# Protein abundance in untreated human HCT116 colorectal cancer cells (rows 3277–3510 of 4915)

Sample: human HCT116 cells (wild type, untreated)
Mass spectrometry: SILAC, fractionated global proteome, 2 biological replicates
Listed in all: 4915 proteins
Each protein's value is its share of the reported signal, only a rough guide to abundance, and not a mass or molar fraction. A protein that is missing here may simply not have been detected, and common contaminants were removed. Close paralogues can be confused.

SHOC2 (Leucine-rich repeat protein SHOC-2) [Q9UQ13]: 8.9 ppm; GEMIN2 (Gem-associated protein 2) [O14893]: 8.9 ppm; TPD52L1 (Tumor protein D53) [Q16890]: 8.9 ppm; ACTR10 (Actin-related protein 10) [Q9NZ32]: 8.9 ppm; SMPDL3B (Acid sphingomyelinase-like phosphodiesterase 3b) [Q92485]: 8.8 ppm; LUZP1 (Leucine zipper protein 1) [Q86V48]: 8.8 ppm; ALAS1 (5-aminolevulinate synthase, non-specific, mitochondrial) [P13196]: 8.8 ppm; TMEM256 (Transmembrane protein 256) [Q8N2U0]: 8.8 ppm.
YTHDC2 (3'-5' RNA helicase YTHDC2) [Q9H6S0]: 8.8 ppm; KIAA1143 (Uncharacterized protein KIAA1143) [Q96AT1]: 8.8 ppm; BCS1L (Mitochondrial chaperone BCS1) [Q9Y276]: 8.8 ppm; EP400 (E1A-binding protein p400) [Q96L91]: 8.8 ppm; LGMN (Legumain) [Q99538]: 8.8 ppm; DIP2B (Disco-interacting protein 2 homolog B) [Q9P265]: 8.8 ppm; LEMD2 (LEM domain-containing protein 2) [Q8NC56]: 8.8 ppm; NDUFB3 (NADH dehydrogenase [ubiquinone] 1 beta subcomplex subunit 3) [O43676]: 8.7 ppm.
TMTC3 (Protein O-mannosyl-transferase TMTC3) [Q6ZXV5]: 8.7 ppm; APOBEC3C (DNA dC->dU-editing enzyme APOBEC-3C) [Q9NRW3]: 8.7 ppm; MALSU1 (Mitochondrial assembly of ribosomal large subunit protein 1) [Q96EH3]: 8.7 ppm; RHPN2 (Rhophilin-2) [Q8IUC4]: 8.7 ppm; PAXX (Protein PAXX) [Q9BUH6]: 8.7 ppm; FUCA2 (Plasma alpha-L-fucosidase) [Q9BTY2]: 8.7 ppm; YBEY (Endoribonuclease YbeY) [P58557]: 8.7 ppm; NDUFB4 (NADH dehydrogenase [ubiquinone] 1 beta subcomplex subunit 4) [O95168]: 8.7 ppm.
KAT7 (Histone acetyltransferase KAT7) [O95251]: 8.7 ppm; COG3 (Conserved oligomeric Golgi complex subunit 3) [Q96JB2]: 8.7 ppm; CDC42EP4 (Cdc42 effector protein 4) [Q9H3Q1]: 8.7 ppm; NT5C3A (Cytosolic 5'-nucleotidase 3A) [Q9H0P0]: 8.6 ppm; SNAP29 (Synaptosomal-associated protein 29) [O95721]: 8.6 ppm; KHDC4 (KH homology domain-containing protein 4) [Q7Z7F0]: 8.6 ppm; TSEN54 (tRNA-splicing endonuclease subunit Sen54) [Q7Z6J9]: 8.6 ppm; TFDP1 (Transcription factor Dp-1) [Q14186]: 8.5 ppm.
FAM107B (Protein FAM107B) [Q9H098]: 8.5 ppm; CMAS (N-acylneuraminate cytidylyltransferase) [Q8NFW8]: 8.5 ppm; PHC3 (Polyhomeotic-like protein 3) [Q8NDX5]: 8.5 ppm; PPP3R1 (Calcineurin subunit B type 1) [P63098]: 8.5 ppm; MYO5C (Unconventional myosin-Vc) [Q9NQX4]: 8.5 ppm; PAPSS2 (Bifunctional 3'-phosphoadenosine 5'-phosphosulfate synthase 2) [O95340]: 8.5 ppm; CPPED1 (Serine/threonine-protein phosphatase CPPED1) [Q9BRF8]: 8.5 ppm; NOL8 (Nucleolar protein 8) [Q76FK4]: 8.5 ppm.
CCNH (Cyclin-H) [P51946]: 8.4 ppm; CYB5A (Cytochrome b5) [P00167]: 8.4 ppm; ADD1 (Alpha-adducin) [P35611]: 8.4 ppm; HERC4 (Probable E3 ubiquitin-protein ligase HERC4) [Q5GLZ8]: 8.4 ppm; DHX33 (ATP-dependent RNA helicase DHX33) [Q9H6R0]: 8.4 ppm; PPFIA1 (Liprin-alpha-1) [Q13136]: 8.4 ppm; SLIT1 (Slit homolog 1 protein) [O75093]: 8.4 ppm; STAMBP (STAM-binding protein) [O95630]: 8.4 ppm.
LZTFL1 (Leucine zipper transcription factor-like protein 1) [Q9NQ48]: 8.3 ppm; CCZ1/CCZ1B (Vacuolar fusion protein CCZ1 homolog) [P86791]: 8.3 ppm; PEF1 (Peflin) [Q9UBV8]: 8.3 ppm; TOM1 (Target of Myb1 membrane trafficking protein) [O60784]: 8.3 ppm; CHMP2B (Charged multivesicular body protein 2b) [Q9UQN3]: 8.3 ppm; BIN1 (Myc box-dependent-interacting protein 1) [O00499]: 8.3 ppm; ECE1 (Endothelin-converting enzyme 1) [P42892]: 8.3 ppm; AKAP13 (A-kinase anchor protein 13) [Q12802]: 8.3 ppm.
DDX31 (ATP-dependent DNA helicase DDX31) [Q9H8H2]: 8.3 ppm; ATP6V0A1 (V-type proton ATPase 116 kDa subunit a 1) [Q93050]: 8.3 ppm; C8orf82 (UPF0598 protein C8orf82) [Q6P1X6]: 8.3 ppm; TRMT10A (tRNA methyltransferase 10 homolog A) [Q8TBZ6]: 8.2 ppm; PALS2 (Protein PALS2) [Q9NZW5]: 8.2 ppm; POLR3A (DNA-directed RNA polymerase III subunit RPC1) [O14802]: 8.2 ppm; XPC (DNA repair protein complementing XP-C cells) [Q01831]: 8.2 ppm; ABCC1 (Multidrug resistance-associated protein 1) [P33527]: 8.2 ppm.
ACADSB (Short/branched chain specific acyl-CoA dehydrogenase, mitochondrial) [P45954]: 8.2 ppm; PPM1A (Protein phosphatase 1A) [P35813]: 8.2 ppm; MRPL58 (Large ribosomal subunit protein mL62) [Q14197]: 8.2 ppm; DDX28 (Probable ATP-dependent RNA helicase DDX28) [Q9NUL7]: 8.2 ppm; MRPL18 (Large ribosomal subunit protein uL18m) [Q9H0U6]: 8.2 ppm; L3MBTL3 (Lethal(3)malignant brain tumor-like protein 3) [Q96JM7]: 8.2 ppm; GRN (Progranulin) [P28799]: 8.2 ppm; USP3 (Ubiquitin carboxyl-terminal hydrolase 3) [Q9Y6I4]: 8.1 ppm.
SNIP1 (Smad nuclear-interacting protein 1) [Q8TAD8]: 8.1 ppm; COG4 (Conserved oligomeric Golgi complex subunit 4) [Q9H9E3]: 8.1 ppm; ZC3H13 (Zinc finger CCCH domain-containing protein 13) [Q5T200]: 8.1 ppm; ANKMY2 (Ankyrin repeat and MYND domain-containing protein 2) [Q8IV38]: 8.1 ppm; LSM12 (Protein LSM12) [Q3MHD2]: 8.1 ppm; RHOC (Rho-related GTP-binding protein RhoC) [P08134]: 8.1 ppm; MZT1 (Mitotic-spindle organizing protein 1) [Q08AG7]: 8.1 ppm; NFATC2IP (NFATC2-interacting protein) [Q8NCF5]: 8.1 ppm.
RABL3 (Rab-like protein 3) [Q5HYI8]: 8.1 ppm; SLC35B2 (Adenosine 3'-phospho 5'-phosphosulfate transporter 1) [Q8TB61]: 8.1 ppm; DNAJC19 (Mitochondrial import inner membrane translocase subunit TIM14) [Q96DA6]: 8.1 ppm; OCLN (Occludin) [Q16625]: 8 ppm; TMEM11 (Transmembrane protein 11, mitochondrial) [P17152]: 8 ppm; OXSM (3-oxoacyl-[acyl-carrier-protein] synthase, mitochondrial) [Q9NWU1]: 8 ppm; SNF8 (Vacuolar-sorting protein SNF8) [Q96H20]: 8 ppm; GTF2H2C/GTF2H2 (General transcription factor IIH subunit 2-like protein) [Q6P1K8]: 8 ppm.
MVK (Mevalonate kinase) [Q03426]: 8 ppm; LYRM7 (Complex III assembly factor LYRM7) [Q5U5X0]: 8 ppm; GFER (FAD-linked sulfhydryl oxidase ALR) [P55789]: 7.9 ppm; VTI1A (Vesicle transport through interaction with t-SNAREs homolog 1A) [Q96AJ9]: 7.9 ppm; TOE1 (Target of EGR1 protein 1) [Q96GM8]: 7.9 ppm; NARS2 (Asparaginyl-tRNA synthetase) [Q96I59]: 7.9 ppm; MRPL20 (Large ribosomal subunit protein bL20m) [Q9BYC9]: 7.9 ppm; AVL9 (Late secretory pathway protein AVL9 homolog) [Q8NBF6]: 7.9 ppm.
NDUFA3 (NADH dehydrogenase [ubiquinone] 1 alpha subcomplex subunit 3) [O95167]: 7.9 ppm; EREG (Proepiregulin) [O14944]: 7.9 ppm; C19orf25 (UPF0449 protein C19orf25) [Q9UFG5]: 7.9 ppm; FAM169A (Soluble lamin-associated protein of 75 kDa) [Q9Y6X4]: 7.9 ppm; RRAS2 (Ras-related protein R-Ras2) [P62070]: 7.8 ppm; INTS14 (Integrator complex subunit 14) [Q96SY0]: 7.8 ppm; VWA8 (von Willebrand factor A domain-containing protein 8) [A3KMH1]: 7.8 ppm; ABLIM1 (Actin-binding LIM protein 1) [O14639]: 7.8 ppm.
METTL5 (rRNA N(6)-adenosine-methyltransferase METTL5) [Q9NRN9]: 7.8 ppm; PHLDB2 (Pleckstrin homology-like domain family B member 2) [Q86SQ0]: 7.8 ppm; PASK (PAS domain-containing serine/threonine-protein kinase) [Q96RG2]: 7.8 ppm; ANKRD40 (Ankyrin repeat domain-containing protein 40) [Q6AI12]: 7.8 ppm; SACS (Sacsin) [Q9NZJ4]: 7.8 ppm; ZNHIT6 (Box C/D snoRNA protein 1) [Q9NWK9]: 7.8 ppm; TSR3 (18S rRNA aminocarboxypropyltransferase) [Q9UJK0]: 7.7 ppm; STK38L (Serine/threonine-protein kinase 38-like) [Q9Y2H1]: 7.7 ppm.
LRRFIP2 (Leucine-rich repeat flightless-interacting protein 2) [Q9Y608]: 7.7 ppm; DDA1 (DET1- and DDB1-associated protein 1) [Q9BW61]: 7.7 ppm; ARAP1 (Arf-GAP with Rho-GAP domain, ANK repeat and PH domain-containing protein 1) [Q96P48]: 7.7 ppm; CD276 (CD276 antigen) [Q5ZPR3]: 7.6 ppm; PRKD2 (Serine/threonine-protein kinase D2) [Q9BZL6]: 7.6 ppm; SHPRH (E3 ubiquitin-protein ligase SHPRH) [Q149N8]: 7.6 ppm; PIK3C3 (Phosphatidylinositol 3-kinase catalytic subunit type 3) [Q8NEB9]: 7.6 ppm; GRIPAP1 (GRIP1-associated protein 1) [Q4V328]: 7.6 ppm.
UPF3B (Regulator of nonsense transcripts 3B) [Q9BZI7]: 7.6 ppm; WDR11 (WD repeat-containing protein 11) [Q9BZH6]: 7.6 ppm; TSSC4 (U5 small nuclear ribonucleoprotein TSSC4) [Q9Y5U2]: 7.6 ppm; RPTOR (Regulatory-associated protein of mTOR) [Q8N122]: 7.6 ppm; GOLGA2 (Golgin subfamily A member 2) [Q08379]: 7.6 ppm; PFKFB2 (6-phosphofructo-2-kinase/fructose-2,6-bisphosphatase 2) [O60825]: 7.6 ppm; KIF20A (Kinesin-like protein KIF20A) [O95235]: 7.6 ppm; DAXX (Death domain-associated protein 6) [Q9UER7]: 7.6 ppm.
TAF2 (Transcription initiation factor TFIID subunit 2) [Q6P1X5]: 7.6 ppm; CMTR1 (Cap-specific mRNA (nucleoside-2'-O-)-methyltransferase 1) [Q8N1G2]: 7.5 ppm; TMED4 (Transmembrane emp24 domain-containing protein 4) [Q7Z7H5]: 7.5 ppm; PHRF1 (PHD and RING finger domain-containing protein 1) [Q9P1Y6]: 7.5 ppm; RAB13 (Ras-related protein Rab-13) [P51153]: 7.5 ppm; NDUFS7 (NADH dehydrogenase [ubiquinone] iron-sulfur protein 7, mitochondrial) [O75251]: 7.5 ppm; EMC6 (ER membrane protein complex subunit 6) [Q9BV81]: 7.5 ppm; ARL6IP4 (ADP-ribosylation factor-like protein 6-interacting protein 4) [Q66PJ3]: 7.5 ppm.
CREG1 (Protein CREG1) [O75629]: 7.5 ppm; DERL2 (Derlin-2) [Q9GZP9]: 7.5 ppm; RPL26L1 (Ribosomal protein uL24-like) [Q9UNX3]: 7.5 ppm; H0YIV9 (Glutamyl-tRNA(Gln) amidotransferase subunit C, mitochondrial): 7.5 ppm; URM1 (Ubiquitin-related modifier 1) [Q9BTM9]: 7.4 ppm; TOX4 (TOX high mobility group box family member 4) [O94842]: 7.4 ppm; CARMIL1 (F-actin-uncapping protein LRRC16A) [Q5VZK9]: 7.4 ppm; DIS3L2 (DIS3-like exonuclease 2) [Q8IYB7]: 7.4 ppm.
TEX264 (Testis-expressed protein 264) [Q9Y6I9]: 7.4 ppm; SPC24 (Kinetochore protein Spc24) [Q8NBT2]: 7.4 ppm; GTF2H3 (General transcription factor IIH subunit 3) [Q13889]: 7.3 ppm; PDRG1 (p53 and DNA damage-regulated protein 1) [Q9NUG6]: 7.3 ppm; LDLR (Low-density lipoprotein receptor) [P01130]: 7.3 ppm; TASOR2 (Protein TASOR 2) [Q5VWN6]: 7.3 ppm; DCTN6 (Dynactin subunit 6) [O00399]: 7.3 ppm; CUEDC2 (CUE domain-containing protein 2) [Q9H467]: 7.3 ppm.
BPTF (Nucleosome-remodeling factor subunit BPTF) [Q12830]: 7.3 ppm; EFL1 (Elongation factor-like GTPase 1) [Q7Z2Z2]: 7.3 ppm; THOC6 (THO complex subunit 6) [Q86W42]: 7.3 ppm; RNASET2 (Ribonuclease T2) [O00584]: 7.3 ppm; PINX1 (PIN2/TERF1-interacting telomerase inhibitor 1) [Q96BK5]: 7.3 ppm; NSRP1 (Nuclear speckle splicing regulatory protein 1) [Q9H0G5]: 7.3 ppm; GPN3 (GPN-loop GTPase 3) [Q9UHW5]: 7.3 ppm; RANBP10 (Ran-binding protein 10) [Q6VN20]: 7.3 ppm.
TWNK (Twinkle mtDNA helicase) [Q96RR1]: 7.3 ppm; SIRT1 (NAD-dependent protein deacetylase sirtuin-1) [Q96EB6]: 7.3 ppm; CLU (Clusterin) [P10909]: 7.3 ppm; DGKA (Diacylglycerol kinase alpha) [P23743]: 7.3 ppm; MBD2 (Methyl-CpG-binding domain protein 2) [Q9UBB5]: 7.3 ppm; PKP2 (Plakophilin-2) [Q99959]: 7.3 ppm; CERS6 (Ceramide synthase 6) [Q6ZMG9]: 7.3 ppm; TMEM126A (Transmembrane protein 126A) [Q9H061]: 7.3 ppm.
ACTR5 (Actin-related protein 5) [Q9H9F9]: 7.2 ppm; CASP6 (Caspase-6) [P55212]: 7.2 ppm; REXO4 (RNA exonuclease 4) [Q9GZR2]: 7.2 ppm; CDS2 (Phosphatidate cytidylyltransferase 2) [O95674]: 7.2 ppm; RAB25 (Ras-related protein Rab-25) [P57735]: 7.1 ppm; ORC6 (Origin recognition complex subunit 6) [Q9Y5N6]: 7.1 ppm; ATP5F1EP2/ATP5F1E (ATP synthase subunit epsilon-like protein, mitochondrial) [Q5VTU8]: 7.1 ppm; CLP1 (Polyribonucleotide 5'-hydroxyl-kinase Clp1) [Q92989]: 7.1 ppm.
TOMM20 (Mitochondrial import receptor subunit TOM20 homolog) [Q15388]: 7.1 ppm; RBM7 (RNA-binding protein 7) [Q9Y580]: 7.1 ppm; DUS3L (tRNA-dihydrouridine(47) synthase [NAD(P)(+)]-like) [Q96G46]: 7.1 ppm; ESS2 (Splicing factor ESS-2 homolog) [Q96DF8]: 7.1 ppm; IFI30 (Gamma-interferon-inducible lysosomal thiol reductase) [P13284]: 7.1 ppm; DPY19L1 (Protein C-mannosyl-transferase DPY19L1) [Q2PZI1]: 7.1 ppm; ECT2 (Protein ECT2) [Q9H8V3]: 7.1 ppm; INTS4 (Integrator complex subunit 4) [Q96HW7]: 7.1 ppm.
GCAT (2-amino-3-ketobutyrate coenzyme A ligase, mitochondrial) [O75600]: 7 ppm; PMF1 (Polyamine-modulated factor 1) [Q6P1K2]: 7 ppm; AVEN (Cell death regulator Aven) [Q9NQS1]: 7 ppm; PLP2 (Proteolipid protein 2) [Q04941]: 7 ppm; PIP4K2B (Phosphatidylinositol 5-phosphate 4-kinase type-2 beta) [P78356]: 7 ppm; JUND (Transcription factor JunD) [P17535]: 7 ppm; PTPN6 (Tyrosine-protein phosphatase non-receptor type 6) [P29350]: 7 ppm; BRD4 (Bromodomain-containing protein 4) [O60885]: 7 ppm.
NRF1 (Nuclear respiratory factor 1) [Q16656]: 6.9 ppm; HIRIP3 (HIRA-interacting protein 3) [Q9BW71]: 6.9 ppm; MAZ (Myc-associated zinc finger protein) [P56270]: 6.9 ppm; STRN (Striatin) [O43815]: 6.9 ppm; VTI1B (Vesicle transport through interaction with t-SNAREs homolog 1B) [Q9UEU0]: 6.9 ppm; SELENOT (Thioredoxin reductase-like selenoprotein T) [P62341]: 6.9 ppm; APIP (Methylthioribulose-1-phosphate dehydratase) [Q96GX9]: 6.9 ppm; AKAP9 (A-kinase anchor protein 9) [Q99996]: 6.9 ppm.
TMEM209 (Transmembrane protein 209) [Q96SK2]: 6.9 ppm; CERT1 (Ceramide transfer protein) [Q9Y5P4]: 6.9 ppm; SAMD1 (Sterile alpha motif domain-containing protein 1) [Q6SPF0]: 6.9 ppm; CNOT4 (CCR4-NOT transcription complex subunit 4) [O95628]: 6.9 ppm; MRPL52 (Large ribosomal subunit protein mL52) [Q86TS9]: 6.8 ppm; NCBP2AS2 (Protein NCBP2AS2) [Q69YL0]: 6.8 ppm; GRK2 (Beta-adrenergic receptor kinase 1) [P25098]: 6.8 ppm; ZNF281 (Zinc finger protein 281) [Q9Y2X9]: 6.8 ppm.
ZNHIT2 (Zinc finger HIT domain-containing protein 2) [Q9UHR6]: 6.8 ppm; PDPR (Pyruvate dehydrogenase phosphatase regulatory subunit, mitochondrial) [Q8NCN5]: 6.8 ppm; SURF1 (Surfeit locus protein 1) [Q15526]: 6.8 ppm; DNASE2 (Deoxyribonuclease-2-alpha) [O00115]: 6.8 ppm; ZMAT2 (Zinc finger matrin-type protein 2) [Q96NC0]: 6.8 ppm; SLC35F2 (Solute carrier family 35 member F2) [Q8IXU6]: 6.7 ppm; ERICH5 (Glutamate-rich protein 5) [Q6P6B1]: 6.7 ppm; RAC3 (Ras-related C3 botulinum toxin substrate 3) [P60763]: 6.7 ppm.
CTSL (Procathepsin L) [P07711]: 6.7 ppm; USP22 (Ubiquitin carboxyl-terminal hydrolase 22) [Q9UPT9]: 6.7 ppm; LSM7 (U6 snRNA-associated Sm-like protein LSm7) [Q9UK45]: 6.7 ppm; SFXN4 (Sideroflexin-4) [Q6P4A7]: 6.7 ppm; AKAP17A (A-kinase anchor protein 17A) [Q02040]: 6.7 ppm; FBXO6 (F-box only protein 6) [Q9NRD1]: 6.7 ppm; NCK1 (SH2/SH3 adapter protein NCK1) [P16333]: 6.7 ppm; PHLDA1 (Pleckstrin homology-like domain family A member 1) [Q8WV24]: 6.7 ppm.
CC2D1A (Coiled-coil and C2 domain-containing protein 1A) [Q6P1N0]: 6.6 ppm; MRPS18C (Small ribosomal subunit protein bS18m) [Q9Y3D5]: 6.6 ppm; PPIL2 (RING-type E3 ubiquitin-protein ligase PPIL2) [Q13356]: 6.6 ppm; RBM47 (RNA-binding protein 47) [A0AV96]: 6.6 ppm; NME3 (Nucleoside diphosphate kinase 3) [Q13232]: 6.6 ppm; BRAP (BRCA1-associated protein) [Q7Z569]: 6.6 ppm; NDUFS6 (NADH dehydrogenase [ubiquinone] iron-sulfur protein 6, mitochondrial) [O75380]: 6.6 ppm; UBAC2 (Ubiquitin-associated domain-containing protein 2) [Q8NBM4]: 6.6 ppm.
NDUFS4 (NADH dehydrogenase [ubiquinone] iron-sulfur protein 4, mitochondrial) [O43181]: 6.6 ppm; RIPK2 (Receptor-interacting serine/threonine-protein kinase 2) [O43353]: 6.6 ppm.